# CL 69:3

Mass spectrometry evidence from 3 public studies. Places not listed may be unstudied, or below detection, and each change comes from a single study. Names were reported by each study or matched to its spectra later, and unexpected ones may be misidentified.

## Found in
  A375 cells (Homo sapiens)  1 study
  RCC4 cells (Homo sapiens)  1 study
  skeletal muscle (Mus musculus)  1 study

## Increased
  human A375 melanoma cells | vemurafenib-resistant vs parental | 2.3x (n=4)